**Protein abundance in an Escherichia coli clinical isolate (FI10) after a 1-hour ciprofloxacin exposure (rows 1–229 of 1603)**

FI10 is a clinical E. coli isolate from a collection chosen to span susceptible, low-level resistant and resistant phenotypes to quinolones. Exponential-phase cultures in LB broth were exposed for 1 hour to ciprofloxacin at the isolate's minimal inhibitory concentration before whole-cell proteins were analysed. Ciprofloxacin blocks DNA gyrase and topoisomerase IV, causing DNA breaks that induce the SOS response.

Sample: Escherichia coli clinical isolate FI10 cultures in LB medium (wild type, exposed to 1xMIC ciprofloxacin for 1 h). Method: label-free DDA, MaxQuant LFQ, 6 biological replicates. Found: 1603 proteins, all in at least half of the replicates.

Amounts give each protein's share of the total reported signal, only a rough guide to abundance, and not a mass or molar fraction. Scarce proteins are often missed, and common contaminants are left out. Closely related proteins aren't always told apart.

FAZ83_25705 – elongation factor Tu — 4.6%
fusA – Elongation factor G — 2.7%
rpsA – 30S ribosomal protein S1 — 2%
aceE – Pyruvate dehydrogenase (Acetyl-transferring), homodimeric type — 1.6%
rplB – 50S ribosomal protein L2 — 1.4%
rpsC – 30S ribosomal protein S3 — 1.3%
rplA – 50S ribosomal protein L1 — 1.3%
FAZ83_16760 – Trigger factor — 1.3%
groL – Chaperonin GroEL — 1.2%
rpoC – DNA-directed RNA polymerase subunit beta — 1.2%
rpoB – DNA-directed RNA polymerase subunit beta — 1.2%
tsf – Elongation factor Ts — 1.1%
rplI – 50S ribosomal protein L9 — 1.1%
rpsG – 30S ribosomal protein S7 — 1.1%
gapA – Glyceraldehyde-3-phosphate dehydrogenase — 1.1%
rplE – 50S ribosomal protein L5 — 1%
FAZ83_05170 – Phosphopyruvate hydratase — 1%
atpD – F0F1 ATP synthase subunit beta — 0.99%
rpsE – 30S ribosomal protein S5 — 0.98%
rpsD – 30S ribosomal protein S4 — 0.97%
rpsB – 30S ribosomal protein S2 — 0.96%
rplF – 50S ribosomal protein L6 — 0.83%
ahpC – Alkyl hydroperoxide reductase subunit C — 0.83%
rplC – 50S ribosomal protein L3 — 0.8%
rplD – 50S ribosomal protein L4 — 0.8%
pflB – Formate C-acetyltransferase — 0.79%
aceF – Acetyltransferase component of pyruvate dehydrogenase complex — 0.78%
rpsM – 30S ribosomal protein S13 — 0.73%
dnaK – Molecular chaperone DnaK — 0.71%
rplJ – 50S ribosomal protein L10 — 0.7%
ompA – Porin OmpA — 0.69%
rplM – 50S ribosomal protein L13 — 0.69%
atpA – F0F1 ATP synthase subunit alpha — 0.68%
rpoA – DNA-directed RNA polymerase subunit alpha — 0.67%
rplL – 50S ribosomal protein L7/L12 — 0.66%
rplV – 50S ribosomal protein L22 — 0.64%
rplO – 50S ribosomal protein L15 — 0.62%
rplK – 50S ribosomal protein L11 — 0.61%
lpdA – Dihydrolipoyl dehydrogenase — 0.58%
rplS – 50S ribosomal protein L19 — 0.54%
nrdA – Ribonucleoside-diphosphate reductase subunit alpha — 0.54%
rplY – 50S ribosomal protein L25 — 0.53%
glmS – Glutamine--fructose-6-phosphate transaminase (Isomerizing) — 0.51%
rpsI – 30S ribosomal protein S9 — 0.5%
rplP – 50S ribosomal protein L16 — 0.5%
rpmD – 50S ribosomal protein L30 — 0.49%
rpsH – 30S ribosomal protein S8 — 0.48%
FAZ83_06040 – Phosphoglycerate kinase — 0.48%
FAZ83_00825 – Phosphate acetyltransferase — 0.47%
rplX – 50S ribosomal protein L24 — 0.46%
rplQ – 50S ribosomal protein L17 — 0.46%
FAZ83_00830 – Acetate kinase — 0.46%
rpsS – 30S ribosomal protein S19 — 0.45%
rpmC – 50S ribosomal protein L29 — 0.45%
cspA – RNA chaperone/antiterminator CspA — 0.45%
purA – Adenylosuccinate synthase — 0.45%
rpsF – 30S ribosomal protein S6 — 0.44%
infB – Translation initiation factor IF-2 — 0.44%
rplN – 50S ribosomal protein L14 — 0.42%
rpsJ – 30S ribosomal protein S10 — 0.41%
hupA – DNA-binding protein HU-alpha — 0.41%
rpmG – 50S ribosomal protein L33 — 0.4%
FAZ83_02925 – Pyruvate kinase I — 0.39%
FAZ83_04625 – DEAD/DEAH family ATP-dependent RNA helicase — 0.39%
acpP – Acyl carrier protein — 0.38%
rpsT – 30S ribosomal protein S20 — 0.36%
pnp – Polyribonucleotide nucleotidyltransferase — 0.35%
rplT – 50S ribosomal protein L20 — 0.35%
fbaA – Class II fructose-bisphosphate aldolase — 0.35%
gndA – NADP-dependent phosphogluconate dehydrogenase — 0.34%
sodA – Superoxide dismutase — 0.34%
recA – Recombinase RecA — 0.33%
rpsK – 30S ribosomal protein S11 — 0.33%
typA – Ribosome-dependent GTPase TypA — 0.33%
rpmB – 50S ribosomal protein L28 — 0.32%
FAZ83_22845 – NADP-dependent isocitrate dehydrogenase — 0.31%
lysS – Lysine--tRNA ligase — 0.31%
groES – Co-chaperone GroES — 0.3%
trxA – Thioredoxin TrxA — 0.3%
fabI – Enoyl-ACP reductase FabI — 0.3%
rplU – 50S ribosomal protein L21 — 0.3%
rho – Transcription termination factor Rho — 0.3%
rpsP – 30S ribosomal protein S16 — 0.29%
FAZ83_08045 – IscS subfamily cysteine desulfurase — 0.29%
rpsN – 30S ribosomal protein S14 — 0.28%
FAZ83_20885 – DNA-binding transcriptional regulator H-NS — 0.27%
adhE – Bifunctional acetaldehyde-CoA/alcohol dehydrogenase — 0.27%
rpsU – 30S ribosomal protein S21 — 0.27%
deoD – Purine-nucleoside phosphorylase — 0.26%
FAZ83_23035 – PTS glucose transporter subunit IIA — 0.26%
FAZ83_21865 – Glutamate--ammonia ligase — 0.25%
glyS – Glycine--tRNA ligase subunit beta — 0.24%
FAZ83_16775 – Lon protease — 0.24%
fabB – Beta-ketoacyl-ACP synthase I — 0.23%
rpsR – 30S ribosomal protein S18 — 0.23%
nusA – Transcription termination/antitermination protein NusA — 0.23%
accC – Acetyl-CoA carboxylase biotin carboxylase subunit — 0.23%
gyrB – DNA topoisomerase (ATP-hydrolyzing) subunit B — 0.23%
proS – Proline--tRNA ligase — 0.23%
ompX – Outer membrane protein OmpX — 0.22%
fabG – 3-oxoacyl-ACP reductase FabG — 0.22%
FAZ83_15965 – Inorganic diphosphatase — 0.22%
aspS – Aspartate--tRNA ligase — 0.22%
acnB – Bifunctional aconitate hydratase 2/2-methylisocitrate dehydratase — 0.22%
gpmA – 2,3-diphosphoglycerate-dependent phosphoglycerate mutase — 0.22%
metK – Methionine adenosyltransferase — 0.21%
deoB – Phosphopentomutase — 0.2%
leuS – Leucine--tRNA ligase — 0.19%
rpsO – 30S ribosomal protein S15 — 0.19%
katG – Catalase/peroxidase HPI — 0.19%
pheT – Phenylalanine--tRNA ligase subunit beta — 0.19%
atpG – F0F1 ATP synthase subunit gamma — 0.18%
cspE – Transcription antiterminator/RNA stability regulator CspE — 0.18%
alaS – Alanine--tRNA ligase — 0.18%
valS – Valine--tRNA ligase — 0.18%
efp – Elongation factor P — 0.18%
tkt – Transketolase — 0.18%
pyrG – CTP synthase (Glutamine hydrolyzing) — 0.18%
rpmH – 50S ribosomal protein L34 — 0.18%
FAZ83_18325 – Flagellin — 0.18%
secA – Preprotein translocase subunit SecA — 0.17%
ribE – 6,7-dimethyl-8-ribityllumazine synthase — 0.17%
htpG – Molecular chaperone HtpG — 0.17%
nusG – Transcription termination/antitermination protein NusG — 0.16%
FAZ83_07620 – Uracil phosphoribosyltransferase — 0.16%
FAZ83_07985 – Nucleoside-diphosphate kinase — 0.16%
FAZ83_01125 – Ribonucleoside-diphosphate reductase 1 subunit beta — 0.16%
ileS – Isoleucine--tRNA ligase — 0.16%
asnS – Asparagine--tRNA ligase — 0.16%
FAZ83_09185 – Glucose-6-phosphate isomerase — 0.16%
guaA – Glutamine-hydrolyzing GMP synthase — 0.16%
accA – Acetyl-CoA carboxylase carboxyl transferase subunit alpha — 0.16%
kbl – Glycine C-acetyltransferase — 0.16%
ettA – Energy-dependent translational throttle protein EttA — 0.16%
rpsL – 30S ribosomal protein S12 — 0.15%
gyrA – DNA topoisomerase (ATP-hydrolyzing) subunit A — 0.15%
fabF – Beta-ketoacyl-ACP synthase II — 0.15%
ftsZ – Cell division protein FtsZ — 0.15%
sspA – Stringent starvation protein A — 0.15%
rapA – RNA polymerase-associated protein RapA — 0.15%
fabD – ACP S-malonyltransferase — 0.15%
tal – Transaldolase — 0.14%
bamA – Outer membrane protein assembly factor BamA — 0.14%
ahpF – Alkyl hydroperoxide reductase subunit F — 0.14%
rplW – 50S ribosomal protein L23 — 0.14%
dps – DNA starvation/stationary phase protection protein Dps — 0.14%
FAZ83_18805 – Ribose-phosphate pyrophosphokinase — 0.14%
glnS – Glutamine--tRNA ligase — 0.14%
pepD – Cytosol nonspecific dipeptidase — 0.14%
ftsH – ATP-dependent zinc metalloprotease FtsH — 0.14%
FAZ83_20270 – Thiol peroxidase — 0.13%
ychF – Redox-regulated ATPase YchF — 0.13%
rfaD – ADP-glyceromanno-heptose 6-epimerase — 0.13%
argS – Arginine--tRNA ligase — 0.13%
FAZ83_08150 – Serine hydroxymethyltransferase — 0.13%
hupB – DNA-binding protein HU-beta — 0.13%
odhB – 2-oxoglutarate dehydrogenase complex dihydrolipoyllysine-residue succinyltransferase — 0.13%
tolC – Outer membrane channel protein TolC — 0.13%
serS – Serine--tRNA ligase — 0.13%
FAZ83_05045 – Rod shape-determining protein — 0.13%
FAZ83_24175 – NADH dehydrogenase — 0.13%
atpH – F0F1 ATP synthase subunit delta — 0.13%
sucC – ADP-forming succinate--CoA ligase subunit beta — 0.13%
secB – Protein-export chaperone SecB — 0.13%
gltX – Glutamate--tRNA ligase — 0.13%
rplR – 50S ribosomal protein L18 — 0.12%
acrA – Multidrug efflux RND transporter periplasmic adaptor subunit AcrA — 0.12%
ECFI10_03755 – Purine nucleoside phosphorylase DeoD-type — 0.12%
metG – Methionine--tRNA ligase — 0.12%
gpmM – 2,3-bisphosphoglycerate-independent phosphoglycerate mutase — 0.12%
ppiD – Peptidylprolyl isomerase — 0.12%
FAZ83_14980 – Ribonuclease E — 0.12%
mukB – Chromosome partition protein MukB — 0.12%
hslU – HslU--HslV peptidase ATPase subunit — 0.12%
ptsI – Phosphoenolpyruvate-protein phosphotransferase PtsI — 0.12%
malE – Maltose/maltodextrin ABC transporter substrate-binding protein MalE — 0.12%
mdh – Malate dehydrogenase — 0.12%
trxB – Thioredoxin-disulfide reductase — 0.11%
FAZ83_16740 – Cytochrome o ubiquinol oxidase subunit II — 0.11%
guaB – IMP dehydrogenase — 0.11%
purB – Adenylosuccinate lyase — 0.11%
rpoD – RNA polymerase sigma factor RpoD — 0.11%
rpmF – 50S ribosomal protein L32 — 0.11%
FAZ83_16770 – ATP-dependent Clp protease ATP-binding subunit ClpX — 0.11%
suhB – Inositol-1-monophosphatase — 0.11%
rbsB – Ribose ABC transporter substrate-binding protein RbsB — 0.11%
sucA – 2-oxoglutarate dehydrogenase E1 component — 0.11%
pepB – Aminopeptidase PepB — 0.11%
miaB – tRNA (N6-isopentenyl adenosine(37)-C2)-methylthiotransferase MiaB — 0.11%
pckA – Phosphoenolpyruvate carboxykinase (ATP) — 0.11%
infC – Translation initiation factor IF-3 — 0.11%
rpmE – 50S ribosomal protein L31 — 0.11%
FAZ83_06575 – Ribosome recycling factor — 0.1%
sodB – Superoxide dismutase — 0.1%
fkpA – FKBP-type peptidyl-prolyl cis-trans isomerase — 0.1%
nuoG – NADH-quinone oxidoreductase subunit NuoG — 0.1%
FAZ83_24085 – Nitrate reductase subunit alpha — 0.1%
FAZ83_11285 – Peptidylprolyl isomerase — 0.1%
kdsA – 3-deoxy-8-phosphooctulonate synthase — 0.1%
skp – Molecular chaperone Skp — 0.1%
speA – Biosynthetic arginine decarboxylase — 0.1%
rpmA – 50S ribosomal protein L27 — 0.098%
FAZ83_16950 – Adenylate kinase — 0.098%
thrS – Threonine--tRNA ligase — 0.098%
trpS – Tryptophan--tRNA ligase — 0.098%
rpoZ – DNA-directed RNA polymerase subunit omega — 0.097%
uvrA – Excinuclease ABC subunit UvrA — 0.097%
prlC – Oligopeptidase A — 0.096%
fhuA – Ferrichrome porin FhuA — 0.096%
secD – Protein translocase subunit SecD — 0.095%
cysK – Cysteine synthase A — 0.094%
der – Ribosome biogenesis GTPase Der — 0.093%
lepA – Elongation factor 4 — 0.093%
tpiA – Triose-phosphate isomerase — 0.093%
FAZ83_12310 – Aspartate/tyrosine/aromatic aminotransferase — 0.092%
hemL – Glutamate-1-semialdehyde-2,1-aminomutase — 0.091%
glmU – Bifunctional UDP-N-acetylglucosamine diphosphorylase/glucosamine-1-phosphate N-acetyltransferase GlmU — 0.091%
infA – Translation initiation factor IF-1 — 0.09%
fis – DNA-binding transcriptional regulator Fis — 0.09%
FAZ83_23645 – Alpha-D-glucose phosphate-specific phosphoglucomutase — 0.089%
pheS – Phenylalanine--tRNA ligase subunit alpha — 0.089%
nuoC – NADH-quinone oxidoreductase subunit C/D — 0.088%
fdnG – Formate dehydrogenase-N subunit alpha — 0.088%
pfkA – 6-phosphofructokinase — 0.087%
FAZ83_22145 – Signal recognition particle protein — 0.085%
murA – UDP-N-acetylglucosamine 1-carboxyvinyltransferase — 0.085%
dacA – D-alanyl-D-alanine carboxypeptidase DacA — 0.085%
FAZ83_23545 – L-threonine 3-dehydrogenase — 0.084%
aspA – Aspartate ammonia-lyase — 0.083%

Translation factors and ribosomal proteins dominate the top of the list, with elongation factor Tu clearly the most abundant protein. The ribonucleotide reductase subunit NrdA ranks unusually high; its gene is known to be induced by DNA damage.